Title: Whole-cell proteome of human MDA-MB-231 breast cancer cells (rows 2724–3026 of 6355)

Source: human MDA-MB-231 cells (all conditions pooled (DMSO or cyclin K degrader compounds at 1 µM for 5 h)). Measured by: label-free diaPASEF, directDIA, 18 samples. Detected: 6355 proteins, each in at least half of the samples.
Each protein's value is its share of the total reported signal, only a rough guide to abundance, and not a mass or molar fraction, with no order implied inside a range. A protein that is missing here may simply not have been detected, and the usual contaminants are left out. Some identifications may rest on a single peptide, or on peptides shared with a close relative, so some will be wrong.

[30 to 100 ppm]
• AAK1
• ABHD14B
• ABRACL
• ACBD6
• ACOX1
• ADPRS
• AGO2
• AJUBA
• AKR1C3
• ALG5
• AMPD2
• ANAPC4
• ANKHD1
• ANKLE2
• ANKRD28
• ANXA8/ANXA8L1
• AP3M1
• AP3M2
• APBB1IP
• AQR
• ARHGAP35
• ARHGEF18
• ARID1A
• ARMT1
• ATAD1
• ATF7IP
• ATM
• ATP5PB
• ATP6V0A1
• AURKB
• BABAM1
• BCAP29
• BDH2
• BIRC5
• BORCS7
• BRAT1
• BRK1
• BUB1B
• CAV2
• CCDC97
• CD58
• CDC42EP4
• CDK7
• CDK8/CDK19
• CDK9
• CEBPZ
• CENPE
• CFDP1
• CHD1
• CHLSN
• CNOT7
• CNOT9
• COA3
• COA6
• COMMD10
• COMT
• COPS7B
• COX16
• COX6A1
• CREB1
• CSK
• CSNK1A1
• CSNK2A2
• CUL2
• CUL4A
• CUX1
• CWF19L1
• CYP51A1
• DAXX
• DBI
• DCAF7
• DCTN6
• DCUN1D5
• DDA1
• DDX20
• DDX54
• DDX56
• DIMT1
• DNAJB12
• DNAJC13
• DNAL1
• DSP
• DUS3L
• DUSP12
• DUSP23
• E2F3
• ECT2
• EHBP1L1
• EHMT1
• EIF2B2
• ELAC2
• EPHX1
• EPN1
• EPS15
• ERGIC3
• ERI1
• ERRFI1
• EXOC7
• FAM114A2
• FAM177A1
• FAM91A1
• FBXL18
• FKBP5
• FLVCR1
• FNTA
• FOSL1
• FTO
• GADD45GIP1
• GATAD2B
• GET4
• GID8
• GINS3
• GOLGA3
• GOPC
• GOSR1
• GSK3A
• GSTK1
• GTF2B
• GTPBP1
• HDGFL3
• HMBS
• HMGN1
• HOMER3
• HPF1
• HS1BP3
• HSPA13
• HYI
• HYPK
• IFIT5
• IFITM3
• IPO11
• IRS1
• JUNB
• KCTD14
• KCTD5
• KGD4
• KIF15
• KRAS
• KYAT3
• LACTB2
• LAPTM5
• LBR
• LIN7A
• LNPK
• LPCAT1
• LPIN1
• LRCH4
• LSM1
• MAP2K3
• MEAK7
• MED1
• MFAP1
• MIX23
• MLEC
• MPHOSPH10
• MRGBP
• MRPL11
• MRPL15
• MRPL43
• MRPL9
• MRPS18B
• MRPS23
• MRPS6
• MRPS7
• MSI2
• MTCH2
• MTHFD1L
• MTR
• MXRA7
• MYH14
• MYO18A
• NCOR2
• NDUFB10
• NDUFB11
• NDUFB4
• NDUFB6
• NIP7
• NLN
• NOC2L
• NOL11
• NRP1
• NSA2
• NUB1
• NUDT1
• NUF2
• NUP37
• OARD1
• ORC3
• OS9
• OTUD4
• OTUD6B
• PANK2
• PCK2
• PCYOX1
• PCYT2
• PDCD4
• PEF1
• PLCG2
• PLIN2
• PLPBP
• PNISR
• POLDIP3
• POLE
• POLR2L
• PPM1A
• PPP1R10
• PPP1R2
• PPP2CB
• PPP6R1
• PRKAB1
• PRKCD
• PRKRA
• PRTFDC1
• PSMG2
• RAB13
• RAB23
• RABGGTA
• RAP2B
• RASAL2
• RBM15
• RBM26
• RBMX2
• REEP4
• RING1
• RMDN3
• RNF31
• RNF7
• ROCK1
• RPS6KA4
• RRAS
• RTF2
• RTN3
• SCAMP2
• SDAD1
• SEC61G
• SEC63
• SEPTIN8
• SH3BP4
• SIPA1L3
• SLAIN2
• SLC25A1
• SLC29A1
• SLC38A2
• SLFN5
• SLU7
• SMG8
• SMYD3
• SNAP29
• SNF8
• SNX27
• SNX4
• SOD1
• SPECC1
• SS18
• STK4
• STX8
• SUPT4H1
• SUV39H2
• THYN1
• TLE1
• TM9SF1
• TMA16
• TMEM126A
• TMEM14C
• TOR3A
• TRAF2
• TRAPPC3
• TRIOBP
• TSPYL1
• TST
• TTC38
• TUT4
• UBA7
• UBQLN2
• UHRF2
• UQCC2
• USP15
• USP4
• USP47
• USP9X
• USP9Y
• UTP14A
• VAC14
• VPS13A
• VPS16
• VPS33A
• VPS45
• WASHC4
• WDR18
• WDR46
• WRAP53
• XAGE1A
• XRCC4
• YIPF5
• YY1
• ZC3H14
• ZC3H15
• ZC3H18
• ZC3H7A
• ZFAND1
• ZFP91
• ZNF593
• ZNF830